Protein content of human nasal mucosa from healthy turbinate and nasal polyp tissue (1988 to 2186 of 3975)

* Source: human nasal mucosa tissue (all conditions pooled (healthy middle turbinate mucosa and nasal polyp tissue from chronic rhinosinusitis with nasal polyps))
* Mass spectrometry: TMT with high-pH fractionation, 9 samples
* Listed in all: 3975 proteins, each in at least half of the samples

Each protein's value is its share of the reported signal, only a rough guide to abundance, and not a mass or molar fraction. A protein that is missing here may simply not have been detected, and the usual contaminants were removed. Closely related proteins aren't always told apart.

* LZTFL1 [Q9NQ48]; 0.012%
* SELENOH [Q8IZQ5]; 0.012%
* GRN [P28799]; 0.012%
* SSR4 [P51571]; 0.012%
* CAPN13 [Q6MZZ7]; 0.012%
* PABPC4 [Q13310]; 0.012%
* PRRC1 [Q96M27]; 0.012%
* ACOX3 [O15254]; 0.012%
* RBM17 [Q96I25]; 0.012%
* FCER1G [P30273]; 0.012%
* RAB6A [P20340]; 0.012%
* UPF1 [Q92900]; 0.012%
* CSPG4 [Q6UVK1]; 0.012%
* BAX [Q07812]; 0.012%
* TFCP2L1 [Q9NZI6]; 0.012%
* SMAP2 [Q8WU79]; 0.012%
* PPP1R12C [Q9BZL4]; 0.012%
* NUP107 [P57740]; 0.012%
* ESYT2 [A0FGR8]; 0.012%
* LTBP2 [Q14767]; 0.012%
* DST [Q03001]; 0.012%
* STX8 [Q9UNK0]; 0.012%
* ARHGEF1 [Q92888]; 0.012%
* PALM [O75781]; 0.012%
* ARF4 [P18085]; 0.012%
* CTNNBL1 [Q8WYA6]; 0.012%
* CHMP1B [Q7LBR1]; 0.012%
* THUMPD1 [Q9NXG2]; 0.012%
* HDHD5 [Q9BXW7]; 0.012%
* SSR1 [P43307]; 0.012%
* DERL3 [Q96Q80]; 0.012%
* CHCHD6 [Q9BRQ6]; 0.012%
* ABCB7 [O75027]; 0.012%
* SURF4 [O15260]; 0.012%
* PRKCD [Q05655]; 0.012%
* SBF2 [Q86WG5]; 0.012%
* NEFM [P07197]; 0.012%
* CHL1 [O00533]; 0.012%
* UBL5 [Q9BZL1]; 0.012%
* YWHAB [P31946]; 0.012%
* PRPF6 [O94906]; 0.012%
* CDH11 [P55287]; 0.012%
* SRM [P19623]; 0.012%
* KIF2A [O00139]; 0.012%
* SPATA18 [Q8TC71]; 0.012%
* BLVRA [P53004]; 0.012%
* SRCIN1 [Q9C0H9]; 0.012%
* RBBP9 [O75884]; 0.012%
* MRPL13 [Q9BYD1]; 0.012%
* CAMP [P49913]; 0.012%
* TUBB4A [P04350]; 0.012%
* GTPBP10 [A4D1E9]; 0.012%
* ABHD11 [Q8NFV4]; 0.012%
* PHIP [Q8WWQ0]; 0.012%
* PPFIBP1 [Q86W92]; 0.011%
* BPIFB2 [Q8N4F0]; 0.011%
* SGPL1 [O95470]; 0.011%
* TRAPPC4 [Q9Y296]; 0.011%
* POLR1A [O95602]; 0.011%
* NFKB1 [P19838]; 0.011%
* NUDCD1 [Q96RS6]; 0.011%
* ALOX5 [P09917]; 0.011%
* NADSYN1 [Q6IA69]; 0.011%
* HIBCH [Q6NVY1]; 0.011%
* PRP4K [Q13523]; 0.011%
* MRPL48 [Q96GC5]; 0.011%
* HYI [Q5T013]; 0.011%
* CPB2 [Q96IY4]; 0.011%
* ACAN [P16112]; 0.011%
* RUSF1 [Q96GQ5]; 0.011%
* NAGLU [P54802]; 0.011%
* GDI1 [P31150]; 0.011%
* INPP5D [Q92835]; 0.011%
* QKI [Q96PU8]; 0.011%
* CARM1 [Q86X55]; 0.011%
* S100A10 [P60903]; 0.011%
* FMO1 [Q01740]; 0.011%
* CADM1 [Q9BY67]; 0.011%
* AP2S1 [P53680]; 0.011%
* MCCC1 [Q96RQ3]; 0.011%
* FRZB [Q92765]; 0.011%
* SFXN3 [Q9BWM7]; 0.011%
* BAIAP2 [Q9UQB8]; 0.011%
* RTN1 [Q16799]; 0.011%
* UBFD1 [O14562]; 0.011%
* ABHD16A [O95870]; 0.011%
* TIAL1 [Q01085]; 0.011%
* NEMF [O60524]; 0.011%
* IMPA1 [P29218]; 0.011%
* IGLC7 [A0M8Q6]; 0.011%
* FKBP15 [Q5T1M5]; 0.011%
* MBNL2 [Q5VZF2]; 0.011%
* TRMT10C [Q7L0Y3]; 0.011%
* MFGE8 [Q08431]; 0.011%
* TBL1X [O60907]; 0.011%
* H2AC25 [Q7L7L0]; 0.011%
* PODN [Q7Z5L7]; 0.011%
* SCRN1 [Q12765]; 0.011%
* PPM1B [O75688]; 0.011%
* SNX7 [Q9UNH6]; 0.011%
* RAB25 [P57735]; 0.011%
* ARHGAP25 [P42331]; 0.011%
* ADGRE5 [P48960]; 0.011%
* DAPK1 [P53355]; 0.011%
* TMEM214 [Q6NUQ4]; 0.011%
* SYNE1 [Q8NF91]; 0.011%
* PAPSS1 [O43252]; 0.011%
* COQ5 [Q5HYK3]; 0.011%
* PPM1G [O15355]; 0.011%
* MRPS7 [Q9Y2R9]; 0.011%
* TMED5 [Q9Y3A6]; 0.011%
* EXOC6 [Q8TAG9]; 0.011%
* ERMP1 [Q7Z2K6]; 0.011%
* ARF6 [P62330]; 0.011%
* CDH5 [P33151]; 0.011%
* COPS4 [Q9BT78]; 0.011%
* DNAJA1 [P31689]; 0.011%
* VPS4A [Q9UN37]; 0.011%
* MTMR12 [Q9C0I1]; 0.011%
* GMPS [P49915]; 0.011%
* DNAJB11 [Q9UBS4]; 0.011%
* PGAM5 [Q96HS1]; 0.011%
* DENND4C [Q5VZ89]; 0.011%
* UQCRQ [O14949]; 0.011%
* NRF1 [Q16656]; 0.011%
* COL6A5 [A8TX70]; 0.011%
* CPSF7 [Q8N684]; 0.011%
* GZMK [P49863]; 0.011%
* LYPLA2 [O95372]; 0.011%
* LMAN2 [Q12907]; 0.011%
* TRAP1 [Q12931]; 0.011%
* MRPL22 [Q9NWU5]; 0.011%
* SNRPB [P14678]; 0.011%
* PLEKHA7 [Q6IQ23]; 0.011%
* WASHC1 [A8K0Z3]; 0.011%
* PLGRKT [Q9HBL7]; 0.011%
* ALDH16A1 [Q8IZ83]; 0.011%
* RASAL1 [O95294]; 0.011%
* BAG2 [O95816]; 0.011%
* TBC1D17 [Q9HA65]; 0.011%
* CAPRIN1 [Q14444]; 0.011%
* EMC1 [Q8N766]; 0.011%
* SARNP [P82979]; 0.011%
* HIBADH [P31937]; 0.011%
* ALG9 [Q9H6U8]; 0.011%
* HINT3 [Q9NQE9]; 0.011%
* SLC25A4 [P12235]; 0.011%
* EIF3M [Q7L2H7]; 0.011%
* PLAA [Q9Y263]; 0.011%
* RHOT1 [Q8IXI2]; 0.011%
* ME1 [P48163]; 0.011%
* HNRNPAB [Q99729]; 0.011%
* MPZ [P25189]; 0.011%
* LBP [P18428]; 0.011%
* DNAJC10 [Q8IXB1]; 0.011%
* DDX18 [Q9NVP1]; 0.011%
* BPNT2 [Q9NX62]; 0.011%
* HEATR1 [Q9H583]; 0.011%
* DYNC1I2 [Q13409]; 0.011%
* PPP2R2A [P63151]; 0.011%
* ADSL [P30566]; 0.011%
* RBM39 [Q14498]; 0.011%
* LXN [Q9BS40]; 0.011%
* ELOA [Q14241]; 0.011%
* STK10 [O94804]; 0.011%
* IL16 [Q14005]; 0.011%
* TMEM63A [O94886]; 0.011%
* CPT1A [P50416]; 0.011%
* PPP2CB [P62714]; 0.011%
* NDUFV2 [P19404]; 0.011%
* PXDN [Q92626]; 0.011%
* TRAF2 [Q12933]; 0.011%
* DPP4 [P27487]; 0.011%
* SUN1 [O94901]; 0.011%
* UCKL1 [Q9NWZ5]; 0.011%
* NCOA5 [Q9HCD5]; 0.011%
* NAE1 [Q13564]; 0.011%
* VWA5A [O00534]; 0.011%
* LRG1 [P02750]; 0.011%
* ICAM3 [P32942]; 0.011%
* IGF2BP2 [Q9Y6M1]; 0.01%
* THOC6 [Q86W42]; 0.01%
* SEPTIN10 [Q9P0V9]; 0.01%
* DGUOK [Q16854]; 0.01%
* WDR37 [Q9Y2I8]; 0.01%
* CFHR5 [Q9BXR6]; 0.01%
* NME1 [P15531]; 0.01%
* NME2P1 [O60361]; 0.01%
* CAPN5 [O15484]; 0.01%
* UBE2M [P61081]; 0.01%
* DNM1L [O00429]; 0.01%
* PLBD2 [Q8NHP8]; 0.01%
* TIMM50 [Q3ZCQ8]; 0.01%
* PARP4 [Q9UKK3]; 0.01%
* COG7 [P83436]; 0.01%
* IGHV5-51 [A0A0C4DH38]; 0.01%
* SEC23A [Q15436]; 0.01%
* GID8 [Q9NWU2]; 0.01%
* MAN2A1 [Q16706]; 0.01%